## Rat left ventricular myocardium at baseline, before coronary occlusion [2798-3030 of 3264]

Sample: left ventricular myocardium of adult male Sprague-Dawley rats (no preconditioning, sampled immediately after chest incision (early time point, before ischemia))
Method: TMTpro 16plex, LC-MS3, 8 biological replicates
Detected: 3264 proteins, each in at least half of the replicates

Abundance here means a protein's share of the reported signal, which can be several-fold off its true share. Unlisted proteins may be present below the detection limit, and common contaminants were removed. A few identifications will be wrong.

| rank | gene | protein id | share (ppm) | detected in |
| --- | --- | --- | --- | --- |
| 2798 | Abcf3 | Q66H39 | 22 | 4/8 |
| 2799 | Lsp1 | A0A8I6GJU8 | 22 | 4/8 |
| 2800 | Itsn2 | A0A8I6ASA9 | 22 | 4/8 |
| 2801 | Arhgap17 | Q99N37 | 22 | 4/8 |
| 2802 | Tmod4 | D3ZSG3 | 22 | 8/8 |
| 2803 | Fads6 | D3ZEE9 | 22 | 4/8 |
| 2804 | Eif6 | Q3KRD8 | 22 | 8/8 |
| 2805 | Inf2 | E9PT22 | 22 | 4/8 |
| 2806 | Akap2 | A0A8I5Y1X4 | 22 | 4/8 |
| 2807 | Myo1e | Q63356 | 21 | 4/8 |
| 2808 | Dgkz | A0A8I6A444 | 21 | 4/8 |
| 2809 | Lpgat1 | A0A8I6G2Q6 | 21 | 4/8 |
| 2810 | Fkbp9 | Q66H94 | 21 | 4/8 |
| 2811 | Galm | Q66HG4 | 21 | 4/8 |
| 2812 | Sil1 | A0A8I6AT30 | 21 | 4/8 |
| 2813 | Smap2 | B1WBX6 | 21 | 4/8 |
| 2814 | Fmr1 | A0A0G2JZV8 | 21 | 4/8 |
| 2815 | Lyn | Q07014 | 21 | 4/8 |
| 2816 | Nt5c1a | D3ZVD3 | 21 | 8/8 |
| 2817 | Mlf2 | A0A0G2K8Z8 | 21 | 4/8 |
| 2818 | Actr10 | A0A8I6GBD2 | 21 | 4/8 |
| 2819 | Papln | A0A8I5ZRY8 | 21 | 4/8 |
| 2820 | ENSRNOG00000067894 | F1M5J8 | 21 | 4/8 |
| 2821 | Scrib | A0A8I6APB3 | 21 | 4/8 |
| 2822 | Galt | P43424 | 21 | 4/8 |
| 2823 | Cdkn2aip | Q5U2X0 | 21 | 4/8 |
| 2824 | Sqor | B0BMT9 | 21 | 4/8 |
| 2825 | Pnpla8 | A0A1W2Q6C9 | 21 | 4/8 |
| 2826 | Dis3l2 | D3ZIL9 | 21 | 4/8 |
| 2827 | Sf3a1 | D3ZQM0 | 21 | 4/8 |
| 2828 | Tmx3 | A0A8I6ARW7 | 21 | 4/8 |
| 2829 | Prpf4 | D4A7J8 | 21 | 4/8 |
| 2830 | Dmtn | A0A8I5ZXT2 | 21 | 4/8 |
| 2831 | Hras | P20171 | 21 | 4/8 |
| 2832 | Snx17 | A0A8I6GA49 | 21 | 4/8 |
| 2833 | Strip1 | A0A8I6A1T2 | 20 | 4/8 |
| 2834 | Adpgk | G3V784 | 20 | 4/8 |
| 2835 | Mrps14 | B2RYT4 | 20 | 4/8 |
| 2836 | Atp1b3 | Q63377 | 20 | 4/8 |
| 2837 | Apon | Q5M890 | 20 | 4/8 |
| 2838 | Rhog | Q32PX6 | 20 | 4/8 |
| 2839 | Fdps | P05369 | 20 | 4/8 |
| 2840 | Q7M075 | Q7M075 | 20 | 8/8 |
| 2841 | Mtfp1 | Q5XIG9 | 20 | 4/8 |
| 2842 | Mrps16 | A0A8I5ZXC8 | 20 | 4/8 |
| 2843 | Tcp11l2 | Q568Z0 | 20 | 8/8 |
| 2844 | Tm9sf4 | Q4KLL4 | 20 | 4/8 |
| 2845 | Kif1b | O88658 | 20 | 4/8 |
| 2846 | Csnk1d | A0A8I6AHE0 | 20 | 4/8 |
| 2847 | Atg9a | Q5FWU3 | 20 | 4/8 |
| 2848 | Mrps18b | A0A0G2JUQ9 | 20 | 4/8 |
| 2849 | Serpina10 | Q62975 | 20 | 8/8 |
| 2850 | LOC299567 | Q5I0H8 | 20 | 8/8 |
| 2851 | Arpc3 | A0A8I5ZU90 | 20 | 4/8 |
| 2852 | Dmpk | A0A8I6ANX6 | 20 | 4/8 |
| 2853 | Stx4 | A0A8I5ZKM3 | 20 | 4/8 |
| 2854 | Snca | A0A8I5ZKK9 | 20 | 4/8 |
| 2855 | Mterf2 | A0A8I6GHQ6 | 20 | 4/8 |
| 2856 | Phldb2 | A0A1W2Q6E5 | 20 | 4/8 |
| 2857 | Acbd6 | Q5RJK8 | 19 | 4/8 |
| 2858 | Nt5dc3 | D3ZAI6 | 19 | 4/8 |
| 2859 | Aldh16a1 | Q3T1L0 | 19 | 4/8 |
| 2860 | P3h1 | A0A0G2K199 | 19 | 4/8 |
| 2861 | Xpo5 | A0A8I6AKL8 | 19 | 4/8 |
| 2862 | Cep131 | D4AEL8 | 19 | 4/8 |
| 2863 | Snx1 | Q99N27 | 19 | 4/8 |
| 2864 | Slc25a24 | F7EXY7 | 19 | 8/8 |
| 2865 | Ate1 | A0A8I6G6E2 | 19 | 4/8 |
| 2866 | Znrd2 | A0A8I6A6N4 | 19 | 4/8 |
| 2867 | LOC100911881 | A0A0G2JSR1 | 19 | 4/8 |
| 2868 | Jam3 | A0A8I6ANI6 | 19 | 4/8 |
| 2869 | Sephs1 | D3ZFY0 | 19 | 4/8 |
| 2870 | Stx16 | A0A0G2K528 | 19 | 4/8 |
| 2871 | Ap1s2 | B2GV08 | 19 | 4/8 |
| 2872 | Slc4a3 | P23348 | 19 | 4/8 |
| 2873 | Ralgapa2 | D3ZKI6 | 19 | 4/8 |
| 2874 | Srrm2 | A0A8I6A0A2 | 19 | 4/8 |
| 2875 | ifitm3 | P26376 | 19 | 4/8 |
| 2876 | Pdxp | Q8VD52 | 19 | 4/8 |
| 2877 | Smarcd2 | O54772 | 19 | 4/8 |
| 2878 | Ptgfrn | F1M790 | 18 | 4/8 |
| 2879 | Ptk2 | A0A8I6A8P2 | 18 | 4/8 |
| 2880 | Atp13a1 | G3V7I3 | 18 | 4/8 |
| 2881 | Lrrfip1 | A0A8I6A6Y5 | 18 | 4/8 |
| 2882 | Tubb3 | Q4QRB4 | 18 | 4/8 |
| 2883 | Mrps28 | A0A8I6AH21 | 18 | 4/8 |
| 2884 | Cyth1 | A0A8I6AK04 | 18 | 4/8 |
| 2885 | LOC102553386 | A0A0G2KB55 | 18 | 4/8 |
| 2886 | Rad50 | A0A8I5Y858 | 18 | 4/8 |
| 2887 | Praf2 | A0A0G2JTX2 | 18 | 4/8 |
| 2888 | Mrps36 | A0A8I6GIV1 | 18 | 4/8 |
| 2889 | P02761 | P02761 | 18 | 8/8 |
| 2890 | Psmb10 | A0A8I6AFJ4 | 18 | 4/8 |
| 2891 | Tpm1 | F7FIS4 | 18 | 4/8 |
| 2892 | Wdfy1 | F7ENZ0 | 18 | 4/8 |
| 2893 | Myo1d | A0A8I6GJN3 | 18 | 4/8 |
| 2894 | Nde1 | Q9ES39 | 17 | 4/8 |
| 2895 | Rbm12 | Q6XLI7 | 17 | 4/8 |
| 2896 | C1qc | P31722 | 17 | 4/8 |
| 2897 | Ppp1r14a | Q99MC0 | 17 | 4/8 |
| 2898 | Aldoc | A0A0G2K3Q6 | 17 | 4/8 |
| 2899 | Atg5 | A0A0G2KAB9 | 17 | 4/8 |
| 2900 | Nup98 | A0A8I6ALK1 | 17 | 4/8 |
| 2901 | Dnajc16 | Q5FVM7 | 17 | 4/8 |
| 2902 | Cenpv | D4A9A3 | 17 | 4/8 |
| 2903 | Proz | B1H253 | 17 | 4/8 |
| 2904 | Cstf2 | A0A8I5ZY65 | 17 | 4/8 |
| 2905 | Larp1 | A0A8I6GJC3 | 17 | 4/8 |
| 2906 | Pgam5 | G3V9N1 | 17 | 4/8 |
| 2907 | Tbc1d23 | A0A8I5YBN9 | 17 | 4/8 |
| 2908 | Rab6a | A0A8I5ZJD7 | 17 | 4/8 |
| 2909 | Hmgb2 | P52925 | 17 | 4/8 |
| 2910 | Smpdl3b | Q4V7D9 | 17 | 4/8 |
| 2911 | Sntb2 | D3ZMX6 | 17 | 4/8 |
| 2912 | Atp9a | A0A8I6GI47 | 17 | 4/8 |
| 2913 | Micos10 | B2RYW8 | 17 | 4/8 |
| 2914 | Arfgef2 | Q7TSU1 | 17 | 4/8 |
| 2915 | Zfyve1 | D4A3T4 | 16 | 4/8 |
| 2916 | Prkra | A0A8I6A497 | 16 | 4/8 |
| 2917 | Hnrnpul1 | D4A962 | 16 | 4/8 |
| 2918 | Optn | A0A0G2K3Z1 | 16 | 4/8 |
| 2919 | Sacs | D4A1D3 | 16 | 4/8 |
| 2920 | Stk24 | B0LT89 | 16 | 4/8 |
| 2921 | Plcg1 | P10686 | 16 | 4/8 |
| 2922 | Ppp3cc | E2CWF0 | 16 | 4/8 |
| 2923 | Polr2c | F7FPK4 | 16 | 4/8 |
| 2924 | AABR07030729.1 | A0A0G2K7M1 | 16 | 4/8 |
| 2925 | Ppp3cb | A0A8I6A2X6 | 16 | 4/8 |
| 2926 | Ramp2 | A0A096MJ61 | 16 | 4/8 |
| 2927 | Fdx2 | D4A8N2 | 16 | 4/8 |
| 2928 | Ldlrap1 | D3ZAR1 | 16 | 4/8 |
| 2929 | Ppp1ca | P62138 | 16 | 8/8 |
| 2930 | Akap13 | A0A8I6AJL6 | 16 | 4/8 |
| 2931 | Q6LED0 | Q6LED0 | 16 | 4/8 |
| 2932 | Dars2 | Q3KRD0 | 16 | 4/8 |
| 2933 | Umps | F7FPV0 | 16 | 4/8 |
| 2934 | C8b | A0A8I5ZWX9 | 16 | 4/8 |
| 2935 | Anpep | P15684 | 16 | 4/8 |
| 2936 | Tbca | Q6PEC1 | 16 | 4/8 |
| 2937 | Sco1 | G3V985 | 16 | 4/8 |
| 2938 | Ddx23 | G3V9M1 | 16 | 4/8 |
| 2939 | Ndrg1 | A0A1W2Q686 | 16 | 4/8 |
| 2940 | Nolc1 | P41777 | 16 | 4/8 |
| 2941 | Mrps35 | D4A9Z6 | 16 | 4/8 |
| 2942 | Dnajc2 | Q7TQ20 | 16 | 4/8 |
| 2943 | Rilp | D3ZGA5 | 16 | 4/8 |
| 2944 | C2 | A0A0U1RRP9 | 16 | 4/8 |
| 2945 | Cyp4b1 | P15129 | 16 | 4/8 |
| 2946 | Plekhf1 | Q68FU1 | 16 | 4/8 |
| 2947 | Bri3bp | Q5U3Z5 | 15 | 4/8 |
| 2948 | Casq1 | P19633 | 15 | 4/8 |
| 2949 | Szrd1 | A0A8I5Y6W2 | 15 | 4/8 |
| 2950 | Tuba1c | Q6AYZ1 | 15 | 4/8 |
| 2951 | Smad9 | O54835 | 15 | 4/8 |
| 2952 | Eif2b4 | A0A8I6AJA8 | 15 | 4/8 |
| 2953 | Tmem177 | Q4KM93 | 15 | 4/8 |
| 2954 | Clns1a | Q6P9X1 | 15 | 8/8 |
| 2955 | Rab31 | A0A0G2JSZ1 | 15 | 4/8 |
| 2956 | Q6AY72 | Q6AY72 | 15 | 4/8 |
| 2957 | LOC100364427 | A0A8I6AKK1 | 15 | 4/8 |
| 2958 | Kb23 | A0A8I6AFC7 | 15 | 4/8 |
| 2959 | Lsmem2 | A0A8I6A425 | 15 | 4/8 |
| 2960 | Cpne1 | D4A1R8 | 15 | 4/8 |
| 2961 | Plcb4 | D4A8C5 | 15 | 4/8 |
| 2962 | Hdgfl2 | Q925G1 | 15 | 4/8 |
| 2963 | Cdkn1b | O08769 | 15 | 4/8 |
| 2964 | Pabpn1 | A0A8I6A5F1 | 15 | 4/8 |
| 2965 | Itgb3 | A0A0G2JWK0 | 15 | 8/8 |
| 2966 | Ppia-ps13 | A0A8I6AP42 | 15 | 4/8 |
| 2967 | Wbp11 | Q5PQQ2 | 15 | 4/8 |
| 2968 | Acaca | A0A8I6AJY1 | 15 | 4/8 |
| 2969 | Emc10 | A0A8I6GK58 | 14 | 4/8 |
| 2970 | Rxrb | Q499T0 | 14 | 4/8 |
| 2971 | Gfpt2 | Q4KMC4 | 14 | 4/8 |
| 2972 | Plin5 | M0R7Z9 | 14 | 4/8 |
| 2973 | LOC684509 | M0RB63 | 14 | 4/8 |
| 2974 | Trappc5 | B0BNE3 | 14 | 4/8 |
| 2975 | Pbrm1 | A0A8I5ZMW9 | 14 | 4/8 |
| 2976 | Gmfg | Q80T18 | 14 | 4/8 |
| 2977 | Celf2 | A0A8I5ZJI1 | 14 | 4/8 |
| 2978 | Angel2 | A0A8I5ZZF9 | 14 | 4/8 |
| 2979 | Rbm20 | A0A8I6AGI3 | 14 | 4/8 |
| 2980 | Mapk8ip3 | A0A8I5ZV07 | 14 | 4/8 |
| 2981 | Ca14 | A0A8I6AM42 | 14 | 4/8 |
| 2982 | Rab22a | A0A0G2K3Z3 | 14 | 4/8 |
| 2983 | Zer1 | A0A8I6AWN9 | 14 | 4/8 |
| 2984 | Stbd1 | Q5FVN1 | 14 | 4/8 |
| 2985 | Rcc1l | D4AE90 | 14 | 4/8 |
| 2986 | Prkca | A0A8I6G952 | 14 | 4/8 |
| 2987 | Dazap1 | A0A8J8XF56 | 14 | 4/8 |
| 2988 | Eno1 | A0A8I6ART9 | 14 | 4/8 |
| 2989 | Ube3c | D3ZHB7 | 14 | 4/8 |
| 2990 | Celf1 | Q4QQT3 | 14 | 4/8 |
| 2991 | Fhod1 | A0A0G2JZ38 | 14 | 4/8 |
| 2992 | Pnn | A0A8I6AKS0 | 14 | 4/8 |
| 2993 | Eif4g3 | D4A554 | 13 | 4/8 |
| 2994 | Rap2b | P61227 | 13 | 4/8 |
| 2995 | Thtpa | Q8CGV7 | 13 | 4/8 |
| 2996 | Nudt15 | D3ZKQ0 | 13 | 4/8 |
| 2997 | Lima1 | A0A8I6AM55 | 13 | 4/8 |
| 2998 | Rpia | A0A8I6AS52 | 13 | 4/8 |
| 2999 | Lsm8 | B2RZB6 | 13 | 4/8 |
| 3000 | Ttc7b | A0A0G2JXJ6 | 13 | 4/8 |
| 3001 | Ctdp1 | A0A0G2K0J7 | 13 | 4/8 |
| 3002 | Ap3s2 | F1LVM4 | 13 | 4/8 |
| 3003 | Csda | Q3KRC7 | 13 | 4/8 |
| 3004 | Wwc3 | M0R8P6 | 13 | 4/8 |
| 3005 | Gnb5 | M0RAX4 | 13 | 4/8 |
| 3006 | Itch | A0A8I6AVL7 | 13 | 4/8 |
| 3007 | Add2 | Q05764 | 13 | 4/8 |
| 3008 | Spcs2 | D3ZD11 | 13 | 4/8 |
| 3009 | Kif13a | D3ZM20 | 13 | 4/8 |
| 3010 | Nptn | P97546 | 13 | 4/8 |
| 3011 | Wdr37 | A0A8I6AE33 | 13 | 4/8 |
| 3012 | Stx5 | Q08851 | 13 | 4/8 |
| 3013 | LOC103689971 | A0A0G2K1K8 | 13 | 4/8 |
| 3014 | F9 | P16296 | 13 | 4/8 |
| 3015 | Dcaf8 | A0A8I5ZX81 | 13 | 4/8 |
| 3016 | Trappc9 | A0A8I6AB20 | 13 | 4/8 |
| 3017 | Pds5a | A4L9P7 | 13 | 4/8 |
| 3018 | Ntan1 | Q5BK79 | 12 | 4/8 |
| 3019 | Meox2 | G3V6T9 | 12 | 4/8 |
| 3020 | Recql | A0A8I6A2E6 | 12 | 4/8 |
| 3021 | Fhit | A0A8I6AAY9 | 12 | 4/8 |
| 3022 | Tmf1 | Q9QYA5 | 12 | 4/8 |
| 3023 | Shroom3 | F1LP26 | 12 | 4/8 |
| 3024 | Ubxn6 | M0RAE4 | 12 | 4/8 |
| 3025 | Pgs1 | D4A5W8 | 12 | 4/8 |
| 3026 | Ubqln1 | A0A140TAI1 | 12 | 4/8 |
| 3027 | Map4k4 | A0A8I6AHN7 | 12 | 4/8 |
| 3028 | Ppp2r2d | A0A8I6AVG4 | 12 | 4/8 |
| 3029 | Ablim3 | F1M8U2 | 12 | 4/8 |
| 3030 | Ubap2 | A0A0G2JYD1 | 12 | 4/8 |